== P3H1, Prolyl 3-hydroxylase 1 in Homo sapiens (entries 1 to 225 of 903) ==

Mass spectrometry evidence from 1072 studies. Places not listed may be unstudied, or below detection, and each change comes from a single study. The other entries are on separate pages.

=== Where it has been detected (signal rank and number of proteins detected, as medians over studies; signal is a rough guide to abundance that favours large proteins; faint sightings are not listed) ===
- OV231 cells: rank 160 of 7200 (1 study)
- hepatic stellate cells: rank 210 of 6400 (1 study)
- NCH82 cells: rank 160 of 2600 (1 study)
- testicular peritubular cells: rank 180 of 2600 (2 studies, 100 to 250)
- bone marrow mesenchymal progenitor cells: rank 200 of 3500 (1 study)
- SaOS-2 cells: rank 280 of 5400 (2 studies, 200 to 360)
- Hs 578T cells: rank 300 of 5600 (2 studies)
- hTERT-BJ-5ta fibroblasts: rank 190 of 2300 (1 study)
- HFF-1 cells (Homo sapiens with Human betaherpesvirus 5): rank 300 of 5100 (1 study)
- iPSC-derived endothelial cells: rank 360 of 6700 (1 study)
- myoblasts (Homo sapiens with Zika virus): rank 250 of 3300 (1 study)
- cytotrophoblast progenitor cells: rank 250 of 2900 (1 study)
- bone marrow mesenchymal stromal cells: rank 330 of 4800 (2 studies, 260 to 400)
- RH36 cells: rank 310 of 4300 (1 study)
- mesangial cells: rank 400 of 6800 (1 study)
- iPSC-derived cardioids: rank 330 of 4600 (1 study)
- 3D bone model: rank 290 of 3300 (1 study)
- IMR-90 cells: rank 440 of 7500 (1 study)
- astrocytes (Homo sapiens with Human immunodeficiency virus 1 with Severe acute respiratory syndrome coronavirus 2): rank 380 of 5600 (1 study)
- HFFF2 cells: rank 420 of 6700 (1 study)
- coronary artery smooth muscle cells: rank 320 of 3600 (2 studies, 300 to 340)
- endometrial stromal cells: rank 190 of 1300 (1 study)
- Huh7 cells (Homo sapiens with MERS coronavirus): rank 440 of 6900 (1 study)
- astrocytes (Homo sapiens with Severe acute respiratory syndrome coronavirus 2): rank 410 of 5600 (1 study)
- osteoblasts: rank 470 of 7100 (1 study)
- lentoid bodies: rank 520 of 8700 (1 study)
- H4 cells: rank 400 of 5100 (1 study)
- HFFF-TERT fibroblasts (Homo sapiens with Human betaherpesvirus 5): rank 480 of 7000 (2 studies, 400 to 570)
- HSMM-C3 cells: rank 390 of 4100 (1 study)
- proximal tubular epithelial cells: rank 490 of 6400 (1 study)
- bone marrow stromal stem cells: rank 380 of 3700 (1 study)
- placenta barrier model: rank 530 of 7000 (1 study)
- Huh7 cells (Homo sapiens with SARS coronavirus): rank 510 of 6500 (1 study)
- liver sinusoidal endothelial cells: rank 530 of 6800 (1 study)
- fibroblasts (Homo sapiens with Murine respirovirus): rank 560 of 7300 (1 study)
- RD cells (Homo sapiens with Enterovirus A71): rank 330 of 2600 (1 study)
- mesenchymal stem cells: rank 470 of 4800 (4 studies, 320 to 670)
- WI-38 cells: rank 340 of 2500 (1 study)
- choroid plexus organoids: rank 540 of 6300 (1 study)
- HFFF2 cells (Homo sapiens with Human betaherpesvirus 5): rank 570 of 6800 (1 study)
- aortic smooth muscle cells: rank 500 of 5300 (1 study)
- cancer-associated fibroblasts: rank 580 of 6700 (2 studies, 220 to 930)
- SGBS preadipocytes: rank 360 of 2600 (1 study)
- pericytes (Homo sapiens with Severe acute respiratory syndrome coronavirus 2): rank 570 of 6500 (1 study)
- TIG-3 cells: rank 580 of 6700 (1 study)
- myospheres: rank 360 of 2500 (1 study)
- fibroblasts: rank 550 of 5700 (6 studies, 340 to 840)
- olfactory neuroepithelial cells: rank 400 of 2900 (1 study)
- pericytes: rank 600 of 6500 (1 study)
- cardiac fibroblasts: rank 420 of 3200 (2 studies, 390 to 440)
- DKFZ-BT40 cells: rank 560 of 5600 (1 study)
- bone marrow stromal cells: rank 400 of 2800 (2 studies, 250 to 560)
- Tig120 fibroblasts: rank 450 of 3500 (1 study)
- dermal fibroblasts: rank 560 of 5300 (10 studies, middle half 410 to 830)
- pericytes (Homo sapiens with Human immunodeficiency virus 1 with Severe acute respiratory syndrome coronavirus 2): rank 620 of 6500 (1 study)
- BJ-5ta cells: rank 620 of 6400 (1 study)
- 1321N1 cells: rank 810 of 11000 (1 study)
- kidney tubular epithelial cells: rank 750 of 9200 (1 study)
- MD55A3 cells: rank 690 of 7700 (1 study)
- meibomian gland carcinoma cells: rank 480 of 3800 (1 study)
- brain microvascular endothelial cells: rank 550 of 4900 (5 studies, 540 to 1000)
- DKFZ-BT66 cells: rank 610 of 5700 (1 study)
- valve interstitial cells: rank 700 of 7600 (1 study)
- fibroblasts (Homo sapiens with human cytomegalovirus): rank 680 of 6600 (1 study)
- skin fibroblasts: rank 520 of 3900 (10 studies, middle half 400 to 770)
- MRC-5 cells (Homo sapiens with Simian adenovirus Y25 with Severe acute respiratory syndrome coronavirus 2): rank 660 of 5900 (1 study)
- dental pulp stem cells: rank 570 of 4400 (1 study)
- ERα-CALUX cells: rank 590 of 4700 (1 study)
- fibroblasts (Homo sapiens with Human betaherpesvirus 5): rank 720 of 6900 (1 study)
- astrocytes: rank 550 of 4000 (3 studies, 350 to 650)
- glioblastoma stem cells: rank 490 of 2900 (2 studies, 400 to 580)
- 1BR3-hTERT cells: rank 780 of 7400 (1 study)
- liver endothelial cells: rank 830 of 8400 (1 study)
- bone marrow mesenchymal stem cells: rank 680 of 5500 (2 studies, 420 to 940)
- pleura: rank 690 of 5500 (1 study)
- OV81.2 cells: rank 800 of 7200 (1 study)
- cholangiocytes: rank 820 of 7500 (1 study)
- adipose-derived stem cells: rank 530 of 3100 (1 study)
- BT40 cells: rank 650 of 4600 (1 study)
- foreskin fibroblasts: rank 540 of 3000 (3 studies, 370 to 660)
- HFFF-TERT fibroblasts: rank 820 of 6900 (2 studies, 690 to 940)
- SNU-387 cells: rank 790 of 6300 (2 studies, 500 to 1100)
- endothelial cells: rank 660 of 4300 (1 study)
- HFFF-TERT fibroblasts (Homo sapiens with Vaccinia virus): rank 830 of 6900 (2 studies, 740 to 920)
- internal thoracic artery endothelial cells: rank 550 of 3000 (1 study)
- articular chondrocytes: rank 640 of 4000 (2 studies, 490 to 790)
- RD cells: rank 900 of 7700 (2 studies, 360 to 1400)
- aortic endothelial cells: rank 810 of 6100 (2 studies, 740 to 880)
- glioma stem cells: rank 870 of 7000 (3 studies, 800 to 1200)
- WM239A cells: rank 880 of 7200 (1 study)
- iPSC-derived astrocytes: rank 860 of 6800 (4 studies, 600 to 1300)
- synovial membrane: rank 880 of 7000 (1 study)
- glioblastoma cells: rank 790 of 5400 (4 studies, 340 to 2500)
- iPSC-derived myoblasts: rank 810 of 5700 (1 study)
- HUVEC: rank 840 of 6000 (7 studies, 570 to 1600)
- lung endothelial cells: rank 1000 of 8500 (1 study)
- skeletal muscle myotubes: rank 630 of 3400 (2 studies, 490 to 770)
- SK-MEL-28 cells: rank 920 of 7000 (2 studies, 630 to 1200)
- THP-1 cells: rank 750 of 4600 (18 studies, middle half 660 to 950)
- synovial fibroblasts: rank 700 of 4100 (2 studies, 590 to 820)
- myoblasts: rank 570 of 2700 (2 studies, 240 to 910)
- NCI-H1975 cells: rank 990 of 7900 (1 study)
- AC16 cells: rank 900 of 6500 (2 studies, 730 to 1100)
- blood outgrowth endothelial cells: rank 1000 of 8300 (1 study)
- cortex-derived Silk-Ovarioids: rank 270 of 580 (1 study)
- MRC-5 cells: rank 670 of 3500 (3 studies, 310 to 1700)
- HPNE cells: rank 790 of 4900 (1 study)
- cardiac endothelial cells: rank 1000 of 8400 (1 study)
- BT-549 cells: rank 870 of 5900 (4 studies, 430 to 1400)
- medulla-derived Silk-Ovarioids: rank 270 of 580 (1 study)
- H1792 cells: rank 610 of 2900 (1 study)
- THP-1 cells (Homo sapiens with Semliki Forest virus): rank 800 of 4900 (1 study)
- GAMG cells: rank 960 of 7000 (2 studies, 840 to 1100)
- AC16 cells (Homo sapiens with Severe acute respiratory syndrome coronavirus 2): rank 770 of 4400 (1 study)
- coronary artery endothelial cells: rank 730 of 3900 (4 studies, 460 to 910)
- SK-MEL-239 cells: rank 800 of 4700 (1 study)
- brain endothelial cells: rank 1100 of 8500 (1 study)
- midbrain organoids: rank 930 of 6300 (1 study)
- BLM cells: rank 1000 of 7700 (1 study)
- articular cartilage: rank 730 of 3800 (2 studies, 420 to 1000)
- N/TERT-1 keratinocytes: rank 980 of 6900 (1 study)
- KGN cells: rank 760 of 4100 (3 studies, 520 to 1000)
- Flp-In T-REx 293 cells: rank 1100 of 8300 (1 study)
- BJ fibroblasts: rank 600 of 2500 (1 study)
- cultured adipocytes: rank 930 of 6000 (1 study)
- 451Lu cells: rank 760 of 4000 (1 study)
- HBLAK cells: rank 600 of 2400 (1 study)
- iPSC-derived skeletal muscle cells: rank 420 of 1200 (1 study)
- HFF-1 cells: rank 840 of 4700 (4 studies, 350 to 1200)
- A375R cells: rank 930 of 5600 (1 study)
- kidney endothelial cells: rank 1100 of 8500 (1 study)
- PEO1 cells: rank 980 of 6300 (1 study)
- HFF-1 cells (Homo sapiens with Monkeypox virus): rank 680 of 3000 (1 study)
- neuroepithelial stem cells: rank 710 of 3200 (1 study)
- gingival fibroblasts (Homo sapiens with Human alphaherpesvirus 1): rank 900 of 5200 (1 study)
- SK-N-SH cells: rank 730 of 3300 (1 study)
- stem cell-derived cardiomyocyte aggregates: rank 800 of 4000 (1 study)
- SKOV3-IP1 cells: rank 1000 of 6300 (1 study)
- iPSC-derived astrocytes (Homo sapiens with JC polyomavirus): rank 1100 of 7600 (1 study)
- SK-MEL-147 cells: rank 1100 of 8000 (1 study)
- patient-derived tumoroids: rank 1000 of 6600 (1 study)
- cartilage chondrocytes: rank 720 of 3100 (1 study)
- carotid artery: rank 610 of 2200 (1 study)
- brainstem organoids: rank 720 of 3000 (1 study)
- SCC13 cells: rank 870 of 4400 (1 study)
- SK-N-SH cells (Homo sapiens with Japanese encephalitis virus): rank 740 of 3200 (1 study)
- 293T cells (Homo sapiens with Severe acute respiratory syndrome coronavirus 2): rank 1200 of 7600 (1 study)
- SF188 cells: rank 700 of 2800 (1 study)
- iPSC-derived podocytes: rank 780 of 3400 (1 study)
- SK-N-SH cells (Homo sapiens with West Nile virus): rank 760 of 3200 (1 study)
- hTERT RPE-1 cells: rank 1100 of 7100 (3 studies, 880 to 1400)
- MFM223 and MDA-MB-231 cells: rank 1100 of 6900 (1 study)
- A-498 cells: rank 990 of 5300 (2 studies, 700 to 1300)
- Hs68 cells: rank 460 of 1200 (1 study)
- 1411H cells: rank 620 of 2100 (1 study)
- SK-N-SH cells (Homo sapiens with Severe acute respiratory syndrome coronavirus 2): rank 940 of 4600 (1 study)
- HFFF-TERT fibroblasts (Homo sapiens with human cytomegalovirus): rank 1100 of 5800 (1 study)
- brown adipocytes: rank 780 of 3100 (1 study)
- THP-1 macrophages: rank 990 of 4800 (9 studies, middle half 880 to 1400)
- Huh7 cells (Homo sapiens with Severe acute respiratory syndrome coronavirus 2): rank 1100 of 5900 (2 studies, 680 to 1500)
- WPMY-1 cells: rank 820 of 3100 (1 study)
- Ewing sarcoma cells: rank 1300 of 7300 (1 study)
- bone marrow-derived mesenchymal stromal cells: rank 380 of 650 (1 study)
- A2780 cells: rank 1200 of 6100 (4 studies, 1000 to 1600)
- embryoid bodies: rank 1300 of 7200 (1 study)
- Mono-Mac-6 cells: rank 1200 of 6000 (1 study)
- Huh7 cells: rank 1200 of 6900 (13 studies, middle half 880 to 1800)
- dermal lymphatic endothelial cells: rank 1000 of 4600 (1 study)
- RCC4 cells: rank 1200 of 6300 (1 study)
- ARPE-19 cells: rank 1200 of 6600 (2 studies, 980 to 1500)
- granulosa cells: rank 970 of 4000 (4 studies, 590 to 1500)
- tumor pericytes: rank 1200 of 5600 (1 study)
- NT2-D1 cells: rank 1100 of 4800 (1 study)
- umbilical vein endothelial cells: rank 1000 of 4100 (6 studies, 820 to 1300)
- SNU-423 cells: rank 1300 of 6600 (1 study)
- HCA2 fibroblasts: rank 700 of 2000 (1 study)
- OMM2.3 cells: rank 910 of 3300 (1 study)
- neural stem cells: rank 1500 of 8400 (2 studies, 1000 to 1900)
- MM6 cells: rank 1200 of 5900 (1 study)
- KURAMOCHI cells: rank 1200 of 5100 (1 study)
- osteosarcoma cells: rank 1400 of 7100 (1 study)
- LPS141 cells: rank 1300 of 6600 (1 study)
- fibroblastic foci: rank 730 of 2000 (2 studies, 660 to 800)
- induced hepatocytes: rank 1200 of 5900 (1 study)
- nasal mucosa: rank 1000 of 4000 (1 study)
- iPSC-derived cardiac cells: rank 1400 of 6800 (1 study)
- MNT-1 cells: rank 1200 of 5800 (2 studies, 920 to 1600)
- bladder cancer cell lines: rank 1100 of 4900 (1 study)
- trophectoderm stem cells: rank 900 of 3000 (1 study)
- KYSE-270 cells: rank 1500 of 8300 (1 study)
- MDA-MB-231 cells: rank 1100 of 4100 (39 studies, middle half 770 to 1300)
- lung microvascular endothelial cells: rank 1100 of 4600 (1 study)
- SET-2 cells: rank 1300 of 5900 (1 study)
- A375 cells: rank 1300 of 5900 (14 studies, middle half 1100 to 1600)
- HL-60 cells: rank 1300 of 5700 (3 studies, 1200 to 1900)
- EA.hy926 cells: rank 1500 of 7900 (2 studies, 1400 to 1600)
- SCC-25 cells: rank 990 of 3300 (1 study)
- carotid atherosclerotic plaque: rank 1200 of 4400 (1 study)
- ovarian clear cell carcinoma cells: rank 1400 of 6100 (1 study)
- inner annulus fibrosus: rank 540 of 970 (1 study)
- CuFi-5 cells: rank 1100 of 3700 (1 study)
- RPE1 cells: rank 1100 of 3800 (4 studies, 640 to 1500)
- Huh7 cells (Homo sapiens with Dengue virus): rank 750 of 1800 (1 study)
- cervical squamous cell carcinoma cells: rank 1400 of 6300 (1 study)
- 143B cells: rank 1200 of 4500 (1 study)
- HT-1080 cells: rank 1300 of 5000 (5 studies, 910 to 1800)
- U937 cells: rank 1300 of 5400 (6 studies, 720 to 2100)
- BEAS-2B cells: rank 1300 of 5100 (2 studies, 1100 to 1500)
- OECM-1 cells: rank 1500 of 6700 (1 study)
- C-28/I2 cells: rank 1100 of 3800 (1 study)
- cancer cell lines: rank 1500 of 6900 (2 studies, 990 to 2000)
- pancreatic stellate cells: rank 950 of 2800 (2 studies, 860 to 1000)
- T24 cells: rank 1200 of 4400 (4 studies, 1100 to 1800)
- SK-MEL-2 cells: rank 1500 of 6600 (1 study)
- NP/inner annulus fibrosus: rank 580 of 990 (1 study)
- placenta: rank 840 of 2100 (2 studies, 590 to 1100)
- 293T cells: rank 1400 of 5400 (2 studies, 1100 to 1600)
- myotubes: rank 940 of 2500 (3 studies, 420 to 1100)
- 786-O cells: rank 820 of 1900 (2 studies, 640 to 990)
- PC-3 cells: rank 1500 of 6400 (9 studies, middle half 1100 to 1800)
- menstrual blood-derived mesenchymal stem cells: rank 670 of 1300 (1 study)
- UPMD2 cells: rank 1100 of 3200 (1 study)
- U-87 MG cells: rank 1400 of 5200 (4 studies, 1100 to 1500)
- pancreatic duct-like organoids: rank 1200 of 4200 (1 study)
- naive pluripotent stem cells: rank 1200 of 4300 (1 study)